PF3D7_1007100 Roadblock/LC7 domain-containing protein, putative, Plasmodium falciparum

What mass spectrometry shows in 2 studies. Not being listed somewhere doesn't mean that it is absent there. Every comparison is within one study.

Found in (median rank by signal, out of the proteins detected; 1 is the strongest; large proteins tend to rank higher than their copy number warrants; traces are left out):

• stage V gametocytes; no. 540 of 2300 (1 study)
• cultured cells; no. 1900 of 4200 (1 study)

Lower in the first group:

• GID1 knockout vs wild type — Plasmodium falciparum parasites in cultured human red blood cells, whole cell lysate — 1.7x (n=5)
• GID2 knockout vs wild type — Plasmodium falciparum parasites in cultured human red blood cells, whole cell lysate — 19x (n=5)
• DPL deletion vs wild type, day 6 — Plasmodium falciparum IGP2 gametocytes in cultured human red blood cells — 9x (n=4)
• DPL deletion vs wild type, day 9 — Plasmodium falciparum IGP2 gametocytes in cultured human red blood cells — 9.8x (n=4)
• DPL deletion vs wild type, day 12 — Plasmodium falciparum IGP2 gametocytes in cultured human red blood cells — 11x (n=4)